Title: Taurocholenate sulfate

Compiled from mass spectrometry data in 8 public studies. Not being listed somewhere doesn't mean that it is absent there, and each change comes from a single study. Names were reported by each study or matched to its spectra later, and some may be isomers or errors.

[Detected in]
  blood plasma (Homo sapiens) | 4 studies
  blood serum (Homo sapiens) | 3 studies
  blood serum (Homo sapiens with Plasmodium falciparum) | 1 study
  urine (Homo sapiens) | 1 study
  cecal contents (Mus musculus) | 1 study
  cecal contents (Mus musculus with Clostridioides difficile) | 1 study
  feces (Mus musculus) | 1 study

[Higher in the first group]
  serum of children; Plasmodium falciparum malaria vs before infection: 2-fold (n=99)